Title: XP_003134775.1 (NADH dehydrogenase) in Sus scrofa

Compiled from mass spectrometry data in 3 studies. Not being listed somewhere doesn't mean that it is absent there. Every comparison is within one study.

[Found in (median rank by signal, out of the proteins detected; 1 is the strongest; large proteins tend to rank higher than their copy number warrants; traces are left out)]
• heart: no. 290 of 1300 (2 studies, 200 to 370)
• skeletal muscle: no. 450 of 1800 (2 studies, 430 to 470)
• biceps femoris muscle: no. 330 of 910 (1 study)
• skeletal muscle (thigh): no. 480 of 1700 (1 study)
• skeletal muscle (upper arm): no. 510 of 1600 (1 study)
• triceps brachii muscle: no. 400 of 950 (1 study)
• muscle satellite cells: no. 1400 of 2700 (1 study)

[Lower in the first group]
• skeletal muscle of domestic pigs | DMD exon 52 deletion vs wild type, younger than 1 week | 2-fold (n=4)